## Tubulin tyrosine ligase like 12 (TTLL12), Bos taurus [Q08E58]

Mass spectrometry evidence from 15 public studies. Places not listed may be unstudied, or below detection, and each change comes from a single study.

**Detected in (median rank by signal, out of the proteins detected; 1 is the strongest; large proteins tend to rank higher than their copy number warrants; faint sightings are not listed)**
- testis: no. 220 of 4400 (1 study)
- rumen epithelium: no. 230 of 3000 (1 study)
- kidney: no. 620 of 5200 (1 study)
- arcuate nucleus: no. 610 of 4300 (1 study)
- anterior pituitary: no. 610 of 3800 (1 study)
- granulosa cells: no. 750 of 4100 (1 study)
- submandibular gland: no. 810 of 3100 (1 study)
- oocytes: no. 460 of 840 (1 study)
- corpus luteum: no. 750 of 1700 (1 study)
- MDBK cells: no. 1100 of 3100 (1 study)
- endometrial epithelial cells: no. 800 of 1700 (1 study)
- MDBK cells (Bos taurus with Caprine alphaherpesvirus 1): no. 1100 of 3100 (1 study)
- peripheral blood lymphocytes: no. 940 of 1900 (1 study)
- embryo: no. 1100 of 1700 (1 study)
- myoblasts: no. 2500 of 4800 (1 study)

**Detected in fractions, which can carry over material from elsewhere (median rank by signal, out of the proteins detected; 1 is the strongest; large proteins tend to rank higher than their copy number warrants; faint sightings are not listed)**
- uterine fluid, extracellular vesicles: no. 500 of 2100 (1 study)